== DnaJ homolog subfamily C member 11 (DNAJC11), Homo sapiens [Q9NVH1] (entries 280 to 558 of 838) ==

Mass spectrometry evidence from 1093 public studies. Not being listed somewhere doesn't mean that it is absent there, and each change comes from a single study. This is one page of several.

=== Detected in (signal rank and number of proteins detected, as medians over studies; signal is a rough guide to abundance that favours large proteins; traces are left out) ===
• skeletal muscle myotubes	rank 1400 of 3400 (2 studies, 650 to 2200)
• QH cells	rank 1500 of 3500 (1 study)
• temporal lobe	rank 1500 of 3800 (1 study)
• MDA-MB-231-LM2 cells	rank 1800 of 5600 (1 study)
• neurons	rank 1900 of 5800 (1 study)
• glioblastoma stem cells	rank 1300 of 2900 (2 studies, 770 to 1900)
• HFFF-TERT fibroblasts (Homo sapiens with Vaccinia virus)	rank 2100 of 6900 (2 studies, 1700 to 2400)
• chronic lymphocytic leukemia cells	rank 1500 of 3800 (3 studies, 1400 to 2300)
• breast tumor	rank 1700 of 4700 (4 studies, 1400 to 3300)
• ME-1 cells	rank 1900 of 5800 (1 study)
• T24 cells	rank 1900 of 5700 (3 studies, 1300 to 2800)
• differentiated neural progenitor cells	rank 1900 of 5900 (1 study)
• THP-1 macrophages	rank 1800 of 5200 (6 studies, 1200 to 2400)
• Jurkat cells	rank 2000 of 6300 (16 studies, middle half 1700 to 2600)
• iPSC-derived retinal pigment epithelium	rank 2200 of 7600 (1 study)
• hippocampus	rank 1600 of 4200 (3 studies, 550 to 1700)
• cervical squamous cell carcinoma cells	rank 2000 of 6300 (1 study)
• Ewing sarcoma cells	rank 2100 of 7300 (1 study)
• MKL-1 cells (Homo sapiens with Merkel cell polyomavirus)	rank 1600 of 3900 (1 study)
• cerebellum	rank 1500 of 3700 (5 studies, 810 to 1900)
• esophagus	rank 1900 of 5900 (2 studies, 1500 to 2400)
• skeletal muscle	rank 1300 of 2800 (10 studies, middle half 1200 to 1600)
• A375 cells	rank 2000 of 6000 (13 studies, middle half 1800 to 2200)
• luminal progenitor cells	rank 1900 of 5800 (1 study)
• HFFF2 cells (Homo sapiens with Human betaherpesvirus 5)	rank 2100 of 6800 (1 study)
• prostate cancer cells	rank 2100 of 7100 (3 studies, 620 to 2800)
• exocrine pancreas	rank 1900 of 5800 (2 studies, 1700 to 2200)
• AC16 cells	rank 2000 of 6500 (2 studies, 1800 to 2300)
• TEX cells	rank 2100 of 6800 (1 study)
• AML cells	rank 1900 of 5400 (2 studies, 1800 to 2000)
• lung	rank 1900 of 5300 (6 studies, 88 to 3600)
• HCT116 cells	rank 1900 of 5700 (29 studies, middle half 1700 to 2300)
• bone marrow plasma cells	rank 1800 of 4900 (2 studies, 1600 to 2000)
• KMS-34 cells	rank 1700 of 4700 (1 study)
• LP-1 cells	rank 2300 of 8100 (1 study)
• diffuse intrinsic pontine glioma cells	rank 1300 of 2600 (1 study)
• SUM159PT cells	rank 1900 of 5600 (4 studies, 1000 to 2200)
• limbal epithelial stem cells	rank 1600 of 4100 (1 study)
• PL-21 cells	rank 2000 of 5700 (1 study)
• EBC-1 cells	rank 1800 of 5000 (2 studies, 560 to 3100)
• MO3.13 cells	rank 1400 of 3200 (1 study)
• CHLA-266 cells	rank 1400 of 2700 (1 study)
• osteoblasts	rank 2200 of 7100 (1 study)
• iPSC-derived cortical neurons	rank 1900 of 5500 (2 studies, 1900 to 2000)
• Flp-In T-REx 293 cells	rank 2400 of 8300 (1 study)
• thoracic aorta	rank 2100 of 6800 (1 study)
• GSC456 glioblastoma stem cells	rank 2200 of 7000 (1 study)
• HFFF-TERT fibroblasts	rank 2200 of 6900 (2 studies, 1800 to 2500)
• cerebral organoids	rank 2100 of 6800 (5 studies, 1300 to 2200)
• Expi293F cells	rank 1500 of 3400 (1 study)
• A549 cells (Homo sapiens with Influenza A virus)	rank 2200 of 7100 (4 studies, 2000 to 3400)
• OVSAHO cells	rank 1800 of 5000 (1 study)
• 22Rv1 cells	rank 2000 of 5600 (6 studies, 880 to 2700)
• HAP1 cells	rank 2200 of 7100 (10 studies, middle half 1400 to 2600)
• decidua	rank 1100 of 1900 (1 study)
• HT-1080 cells	rank 2100 of 6600 (4 studies, 1800 to 2500)
• BE(2)-C cells	rank 1900 of 5400 (2 studies, 1800 to 2100)
• lymphoblastoid cells	rank 1600 of 3600 (2 studies)
• peripheral blood mononuclear cells	rank 2000 of 5900 (3 studies, 1300 to 2400)
• BT-20 cells	rank 2100 of 6000 (2 studies, 1600 to 2500)
• glioblastoma cells	rank 1900 of 5000 (6 studies, 1400 to 2900)
• ARPE-19 cells	rank 2200 of 6600 (2 studies, 2000 to 2300)
• SK-N-BE(2) cells	rank 2200 of 6600 (2 studies, 1300 to 3000)
• colorectal adenoma	rank 2100 of 6300 (2 studies, 1100 to 3100)
• DKFZ-BT40 cells	rank 2000 of 5600 (1 study)
• cholangiocytes	rank 2300 of 7500 (1 study)
• UM-UC-3 cells	rank 1700 of 4100 (2 studies, 1500 to 1900)
• DKFZ-BT66 cells	rank 2000 of 5700 (1 study)
• 1321N1 cells	rank 2800 of 11000 (1 study)
• NB1 cells	rank 2500 of 8300 (2 studies, 1900 to 3000)
• HEK293 cells	rank 2200 of 6500 (40 studies, middle half 1800 to 2600)
• fibroblasts (Homo sapiens with Human betaherpesvirus 5)	rank 2300 of 6900 (1 study)
• ovarian tumor	rank 2300 of 7300 (3 studies, 1700 to 2400)
• pancreatic neuroendocrine neoplasm	rank 2300 of 7000 (1 study)
• double-positive cells	rank 2100 of 5800 (1 study)
• pancreatic cancer cells	rank 2200 of 6300 (3 studies, 620 to 2200)
• WI-38 cells	rank 1400 of 2500 (1 study)
• melanoma	rank 2100 of 6100 (2 studies, 1500 to 2800)
• A375R cells	rank 2000 of 5600 (1 study)
• intestinal organoid monolayers (Homo sapiens with microbial community)	rank 2200 of 6300 (1 study)
• Calu-3 cells	rank 2400 of 7400 (2 studies, 2100 to 2600)
• iPSC-derived microglia	rank 2200 of 6500 (3 studies, 1300 to 2600)
• MDA-MB-468 cells	rank 2100 of 6200 (4 studies, 1800 to 3500)
• colorectal tumor	rank 1900 of 5100 (4 studies, 1300 to 2200)
• jejunal mucosa	rank 2200 of 6400 (1 study)
• SW480 cells	rank 2300 of 6900 (7 studies, 1900 to 2700)
• bone marrow mesenchymal stem cells	rank 2000 of 5500 (2 studies, 1700 to 2400)
• H1299 cells	rank 2300 of 7300 (3 studies, 2100 to 3100)
• dermal fibroblasts	rank 2000 of 5300 (8 studies, middle half 1900 to 2100)
• colon	rank 1800 of 4400 (5 studies, 1300 to 2200)
• bone marrow mesenchymal stromal cells	rank 1900 of 4800 (2 studies, 1800 to 2000)
• LNCaP AI cells	rank 2300 of 6700 (1 study)
• MCF7 cells	rank 2200 of 6400 (19 studies, middle half 1800 to 2800)
• OCI-AML5 cells	rank 2100 of 5900 (1 study)
• RKO cells	rank 2100 of 5900 (7 studies, 1400 to 3700)
• A549 cells	rank 2200 of 6500 (23 studies, middle half 2000 to 2600)
• craniopharyngioma	rank 1700 of 3600 (1 study)
• MRC-5 cells (Homo sapiens with Simian adenovirus Y25 with Severe acute respiratory syndrome coronavirus 2)	rank 2100 of 5900 (1 study)
• iPSC-derived macrophages	rank 2000 of 5300 (3 studies, 1600 to 2100)
• HUVEC	rank 2200 of 6500 (5 studies, 1300 to 3000)
• SW1990 cells	rank 2300 of 7000 (1 study)
• EGI-1 cells	rank 2100 of 5800 (1 study)
• cardiac fibroblasts	rank 1800 of 3900 (1 study)
• skin	rank 2000 of 5200 (3 studies, 1200 to 2700)
• HEK293T cells	rank 2100 of 5700 (34 studies, middle half 1800 to 2500)
• MDA-MB-231 cells	rank 2000 of 4900 (27 studies, middle half 1700 to 2400)
• enteroids	rank 2200 of 6300 (1 study)
• low-grade serous ovarian cancer cells	rank 1600 of 3400 (1 study)
• iPSC-derived astrocytes (Homo sapiens with JC polyomavirus)	rank 2400 of 7600 (1 study)
• ovarian carcinoma	rank 1900 of 4400 (1 study)
• breast	rank 2300 of 6600 (2 studies, 1900 to 2600)
• olfactory bulb	rank 1500 of 3000 (2 studies, 1400 to 1700)
• MelJuSo cells	rank 2000 of 5000 (2 studies, 1500 to 2500)
• T-REx-293 cells	rank 2400 of 7100 (2 studies, 2100 to 2700)
• A549 cells (Homo sapiens with Human adenovirus C serotype 5)	rank 2100 of 5600 (1 study)
• NT2 cells	rank 2200 of 6100 (2 studies, 1400 to 3000)
• Ramos cells	rank 2100 of 5500 (4 studies, 1600 to 3000)
• cultured breast cell line	rank 2400 of 6900 (1 study)
• RPTEC/TERT1 cells	rank 1800 of 4000 (1 study)
• OPM-2 cells	rank 2600 of 8100 (1 study)
• HFFF-TERT fibroblasts (Homo sapiens with Human betaherpesvirus 5)	rank 2400 of 7000 (2 studies, 1700 to 3100)
• nasal epithelium ALI culture (Homo sapiens with Severe acute respiratory syndrome coronavirus 2)	rank 1900 of 4300 (1 study)
• HaCaT cells (Homo sapiens with Human alphaherpesvirus 1)	rank 2200 of 5800 (1 study)
• AML blasts	rank 2200 of 5800 (2 studies, 1600 to 2800)
• SiHa cells (Homo sapiens with Human papillomavirus type 16)	rank 1800 of 3900 (1 study)
• thyroid	rank 1300 of 2200 (1 study)
• iPS cells	rank 1800 of 3800 (4 studies, 1600 to 2200)
• A549 cells (Homo sapiens with Simian adenovirus Y25 with Severe acute respiratory syndrome coronavirus 2)	rank 2300 of 6400 (1 study)
• keratinocytes	rank 1800 of 4100 (6 studies, 690 to 2000)
• NB4 cells	rank 2200 of 6000 (1 study)
• SD-1 cells	rank 2200 of 5700 (1 study)
• MRC-5 cells	rank 2000 of 4700 (2 studies, 1600 to 2300)
• dermal microvascular endothelial cells	rank 2400 of 6700 (2 studies, 2200 to 2500)
• Calu-3 cells (Homo sapiens with Severe acute respiratory syndrome coronavirus 2)	rank 2500 of 7400 (3 studies, 2500 to 2600)
• Ishikawa cells	rank 2100 of 5400 (2 studies, 2000 to 2300)
• iPSC-derived midbrain progenitor cells	rank 2400 of 6700 (1 study)
• colon cancer cells	rank 2300 of 6100 (1 study)
• NT2-D1 cells	rank 2000 of 4800 (1 study)
• OV81.2 cells	rank 2500 of 7200 (1 study)
• A2780 cells	rank 2300 of 6100 (4 studies, 1100 to 2400)
• Patu-T cells	rank 1500 of 2800 (1 study)
• nasal epithelium ALI culture	rank 1900 of 4300 (1 study)
• OECM-1 cells	rank 2400 of 6700 (1 study)
• MOLM-13 cells	rank 2200 of 5800 (3 studies, 2000 to 2300)
• pancreatic stroma	rank 2100 of 5300 (1 study)
• EOL-1 cells	rank 2200 of 5900 (1 study)
• fibroblasts (Homo sapiens with human cytomegalovirus)	rank 2400 of 6600 (1 study)
• intracellular in epithelial cells (Pseudomonas aeruginosa with Homo sapiens)	rank 1900 of 4200 (1 study)
• SW480 and SW620 cells	rank 1800 of 3700 (1 study)
• CD8+ T cells	rank 1400 of 2100 (2 studies, 930 to 1800)
• A549 cells (Homo sapiens with Influenza B virus)	rank 2200 of 5300 (1 study)
• Ewing sarcoma xenograft tumors (Homo sapiens with Mus musculus)	rank 2200 of 5600 (1 study)
• synovial fibroblasts	rank 2300 of 6000 (1 study)
• lung tumor	rank 2200 of 5700 (4 studies, 1700 to 3000)
• Hep3B2.1-7 cells	rank 2400 of 6600 (1 study)
• Panc-1 cells	rank 2400 of 6600 (5 studies, 1500 to 2600)
• THP-1 cells	rank 2100 of 5000 (16 studies, middle half 1900 to 2300)
• HaCaT cells	rank 2300 of 5800 (5 studies, 1300 to 3300)
• fibroblasts	rank 2300 of 5700 (6 studies, 920 to 4200)
• NCI-H1568 cells	rank 2500 of 7200 (1 study)
• 143B cells	rank 2000 of 4500 (1 study)
• SKM-1 cells	rank 2300 of 6000 (1 study)
• Caco-2 cells (Homo sapiens with Severe acute respiratory syndrome coronavirus 2)	rank 2100 of 5100 (4 studies, 1800 to 2900)
• jejunal enteroids	rank 2500 of 6700 (1 study)
• vertebra bone marrow	rank 2200 of 5400 (1 study)
• colon mucosa	rank 1900 of 3700 (4 studies, 1700 to 2100)
• HPNE cells	rank 2100 of 4900 (1 study)
• coronary artery endothelial cells	rank 2100 of 4800 (1 study)
• aortic smooth muscle cells	rank 2200 of 5300 (1 study)
• Panc 10.05 cells	rank 2300 of 5500 (1 study)
• adipose-derived stem cells	rank 1700 of 3100 (1 study)
• giant cell tumor of bone cells	rank 2600 of 7000 (1 study)
• hepatic stellate cells	rank 2500 of 6400 (1 study)
• pancreatic tumor epithelium	rank 1700 of 3200 (1 study)
• COR-L24 cells	rank 2900 of 8500 (1 study)
• DLD-1 cells	rank 2300 of 5600 (6 studies, 1900 to 2400)
• T47D cells	rank 2400 of 5900 (3 studies, 1600 to 2800)
• A549-hACE2 cells (Homo sapiens with Severe acute respiratory syndrome coronavirus 2)	rank 2500 of 6700 (1 study)
• lung adenocarcinoma cells	rank 2600 of 7100 (2 studies, 2300 to 3000)
• KM12SM cells	rank 2500 of 6700 (1 study)
• high-grade glioma	rank 2100 of 4600 (1 study)
• bladder cancer cell lines	rank 2200 of 4900 (1 study)
• olfactory mucosa	rank 1800 of 3300 (1 study)
• HFF-1 cells (Homo sapiens with Human betaherpesvirus 5)	rank 2200 of 5100 (1 study)
• prostate cancer organoids	rank 2700 of 7100 (1 study)
• DU145 cells	rank 2500 of 6200 (2 studies, 2100 to 2900)
• MM.1S cells	rank 2400 of 5600 (8 studies, middle half 1900 to 2600)
• ChiPS4 cells	rank 2000 of 3900 (1 study)
• pancreatic stellate cells	rank 2100 of 4200 (1 study)
• mesenchymal stem cells	rank 2200 of 4800 (4 studies, 1100 to 3800)
• SK-MEL-239 cells	rank 2200 of 4700 (1 study)
• A549-hACE2 cells	rank 2600 of 6700 (1 study)
• brown adipocytes	rank 1800 of 3100 (1 study)
• meibomian gland carcinoma cells	rank 1900 of 3800 (1 study)
• SET-2 cells	rank 2400 of 5900 (1 study)
• mobilized peripheral blood CD34+ cells	rank 2900 of 8300 (1 study)
• QBI-293 cells	rank 2700 of 7000 (1 study)
• T2 cells	rank 2200 of 4700 (1 study)
• cardiac endothelial cells	rank 2900 of 8400 (1 study)
• tonsil	rank 1500 of 2200 (1 study)
• iPSC-derived podocytes	rank 1900 of 3400 (1 study)
• urinary bladder	rank 2200 of 4600 (1 study)
• blood platelets	rank 2000 of 3700 (2 studies, 1900 to 2000)
• testis	rank 2400 of 5700 (1 study)
• subcutaneous adipose tissue	rank 2200 of 4800 (2 studies, 920 to 3600)
• OCI-AML3 cells	rank 2500 of 6000 (1 study)
• amniotic fluid cells	rank 1700 of 2700 (1 study)
• OVCAR-8 cells	rank 2600 of 6300 (2 studies, 2300 to 2800)
• iPSC-derived cardiomyocyte differentiation culture	rank 2200 of 4400 (1 study)
• frontal cortex	rank 2000 of 3900 (4 studies, 1100 to 4500)
• MV4-11 cells	rank 2700 of 6700 (5 studies, 2100 to 3200)
• LS1034 cells	rank 2900 of 7900 (1 study)
• rectal cancer	rank 2100 of 4000 (1 study)
• motor cortex	rank 1800 of 3000 (1 study)
• mesangial cells	rank 2700 of 6800 (1 study)
• SW1710 cells	rank 1600 of 2500 (1 study)
• HCT-15 cells	rank 2500 of 5900 (2 studies, 690 to 4300)
• colorectal cancer organoids	rank 2600 of 6300 (2 studies, 2400 to 2800)
• SCC13 cells	rank 2200 of 4400 (1 study)
• SNU-C5 cells (Homo sapiens with Escherichia coli)	rank 3100 of 9100 (1 study)
• differentiated neurons	rank 1900 of 3200 (1 study)
• placental villi	rank 1900 of 3200 (1 study)
• CD4+CCR6+ T cells	rank 2300 of 5000 (1 study)
• HMC3 cells	rank 3000 of 8100 (2 studies, 2000 to 4000)
• HEK293A cells	rank 2200 of 4400 (1 study)
• hTERT RPE-1 cells	rank 2900 of 7800 (2 studies, 2100 to 3800)
• NCI-H1650 cells	rank 1900 of 3300 (1 study)
• microglia	rank 2800 of 7200 (1 study)
• blood outgrowth endothelial cells	rank 3000 of 8300 (1 study)
• skull	rank 2200 of 4200 (2 studies, 1800 to 2500)
• aortic endothelial cells	rank 3100 of 8600 (1 study)
• MNT-1 cells	rank 2500 of 5800 (2 studies, 2500 to 2600)
• endothelial colony forming cells	rank 3100 of 8300 (1 study)
• CD8+ CAR-T cells	rank 2700 of 6400 (1 study)
• tumor	rank 2600 of 6200 (1 study)
• RPE1 cells	rank 2100 of 3800 (4 studies, 1400 to 2900)
• NCI-H838 cells	rank 1900 of 3100 (1 study)
• thyroid gland	rank 2200 of 4100 (2 studies, 2000 to 2300)
• Caki-1 cells	rank 1800 of 2800 (2 studies, 1500 to 2100)
• WPMY-1 cells	rank 1900 of 3100 (1 study)
• U251 cells	rank 2500 of 5400 (3 studies, 1900 to 2600)
• UMRC-2 cells	rank 1700 of 2400 (1 study)
• HFF-1 cells	rank 2300 of 4700 (4 studies, 1200 to 3100)
• liver endothelial cells	rank 3100 of 8400 (1 study)
• paraganglioma	rank 2000 of 3500 (1 study)
• Tig120 fibroblasts	rank 2000 of 3500 (1 study)
• A549-ACE2 cells (Homo sapiens with Severe acute respiratory syndrome coronavirus 2)	rank 2600 of 5700 (3 studies, 2500 to 3000)
• cartilage chondrocytes	rank 1900 of 3100 (1 study)
• monocytes	rank 1800 of 2800 (1 study)
• MDA-MB-415 cells	rank 2200 of 4000 (1 study)
• OCI cells	rank 1800 of 2900 (1 study)
• bronchial epithelial cells	rank 2300 of 4600 (2 studies, 920 to 3700)
• A549-ACE2 cells	rank 2600 of 5700 (3 studies, 2500 to 2900)
• iPSC-derived myoblasts	rank 2600 of 5700 (1 study)
• pelvis bone marrow	rank 2600 of 5500 (1 study)
• brain endothelial cells	rank 3200 of 8500 (1 study)
• SNU-387 cells	rank 2700 of 6300 (2 studies, 2500 to 3000)
• H4 cells	rank 2500 of 5100 (1 study)
• leukemic stem/progenitor cells	rank 3100 of 7800 (1 study)
• A549 cells (Homo sapiens with Severe acute respiratory syndrome coronavirus 2)	rank 2700 of 6000 (2 studies, 2500 to 2800)
• HSMM-C3 cells	rank 2200 of 4100 (1 study)
• LN-229 cells	rank 1900 of 2900 (1 study)
• HPB-ALL cells	rank 2000 of 3200 (1 study)
• gingival fibroblasts (Homo sapiens with Human alphaherpesvirus 1)	rank 2500 of 5200 (1 study)
• ECRF24 cells	rank 2000 of 3300 (1 study)
• KG-1a cells	rank 2700 of 6000 (1 study)
• SNU-C5 cells	rank 3100 of 8000 (1 study)
• U2OS cells	rank 2900 of 6600 (11 studies, middle half 2100 to 3500)
• SGBS preadipocytes	rank 1800 of 2600 (1 study)
• BxPC-3 cells	rank 2000 of 3400 (2 studies, 2000 to 2100)
• KM12L4a cells	rank 2600 of 5600 (1 study)
• MCF7 and T47D cells	rank 3000 of 7400 (1 study)
• AMO-1 cells	rank 2600 of 5300 (1 study)
• kidney endothelial cells	rank 3300 of 8500 (1 study)
• N/TERT keratinocytes	rank 2400 of 4700 (1 study)
• WM239A cells	rank 3000 of 7200 (1 study)
• bone marrow mesenchymal progenitor cells	rank 2100 of 3500 (1 study)
• ML-2 cells	rank 2700 of 5800 (1 study)
• monocyte-derived macrophages	rank 2700 of 5700 (7 studies, 1200 to 3100)